**Saccharomyces cerevisiae Protein BUR2 (BUR2)**

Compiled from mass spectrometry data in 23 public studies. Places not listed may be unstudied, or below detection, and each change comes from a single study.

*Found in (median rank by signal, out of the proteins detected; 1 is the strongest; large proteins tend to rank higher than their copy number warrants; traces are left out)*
  cultured cells | rank 2400 of 3900 (19 studies, middle half 2200 to 2800)

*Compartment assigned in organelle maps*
  nucleus | yeast cells

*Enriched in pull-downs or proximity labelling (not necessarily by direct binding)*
  His-Hsc82 pull-down vs untagged strain pull-down — cobalt-affinity pull-downs from UV-irradiated Saccharomyces cerevisiae W303 cells — quantified only in His-Hsc82 WT (n=3)
  TurboID-V5-Rts3 vs TurboID-V5-Envy — streptavidin pull-downs from biotin-labelled Saccharomyces cerevisiae cells treated with rapamycin (200 ng/ml, 30 min) — 2.4× (n=3)
  TurboID-V5-Rts3 vs NLS-TurboID-V5-Envy — streptavidin pull-downs from biotin-labelled Saccharomyces cerevisiae cells treated with rapamycin (200 ng/ml, 30 min) — 2.5× (n=3)

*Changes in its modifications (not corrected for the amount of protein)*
  S24 phosphorylation (Q05949): nitrogen starvation vs exponential growth, wild type — Saccharomyces cerevisiae wild-type cells grown in synthetic dextrose complete medium — 1.6× higher (n=6)
  S24 phosphorylation (Q05949): starvation vs exponential growth — Saccharomyces cerevisiae BY4741 cells — 4.5× higher (n=2)